# Saccharomyces cerevisiae YHR127W (Uncharacterized protein YHR127W)

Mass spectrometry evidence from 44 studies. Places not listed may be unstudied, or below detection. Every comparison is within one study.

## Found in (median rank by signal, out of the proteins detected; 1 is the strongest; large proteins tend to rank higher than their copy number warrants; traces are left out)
  cultured cells | #1600 of 3800 (40 studies, middle half 1400 to 2000)

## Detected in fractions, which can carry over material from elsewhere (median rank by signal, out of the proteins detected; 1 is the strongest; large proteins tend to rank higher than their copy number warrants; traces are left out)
  cultured cells, chromatin | #660 of 4300 (2 studies, 460 to 850)
  cultured cells, crude membranes | #850 of 3500 (1 study)
  cultured cells, 78,000 g pellet | #780 of 2800 (1 study)

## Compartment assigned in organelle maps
  nucleus | yeast cells

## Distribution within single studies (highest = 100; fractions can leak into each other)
  fractions of cultured cells: crude membranes 100, whole 52, carbonate-washed membranes 26, ER membranes, Rtn1 immunoisolation 22
  fractions of cultured cells: 78,000 g pellet 100, 1,000 g pellet 74, 24,000 g pellet 61, 3,000 g pellet 54, down to cytosol 26

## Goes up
  Saccharomyces cerevisiae chemostat cultures at dilution rate 0.2 per hour; nitrogen limitation (C/N 30) vs carbon limitation: 1.8x (n=2)
  Saccharomyces cerevisiae chemostat cultures at dilution rate 0.2 per hour; nitrogen limitation (C/N 50) vs carbon limitation: 2.4x (n=2)
  Saccharomyces cerevisiae chemostat cultures at dilution rate 0.2 per hour; nitrogen limitation (C/N 115) vs carbon limitation: 3.5x (n=2)

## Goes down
  Saccharomyces cerevisiae anchor-away strain cells; 42 °C for 30 min vs 25 °C, Hsf1-depleted Msn2/4-deleted cells: 1.6x (n=3)
  clarified lysate of Saccharomyces cerevisiae BY4742 cells from log-phase culture; desiccated and rehydrated soluble fraction vs total lysate: 1.7x (n=3)

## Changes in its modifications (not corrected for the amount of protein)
  S96 phosphorylation (P38833): Saccharomyces cerevisiae BY4741 cells; starvation vs exponential growth: 1.6x lower (n=2)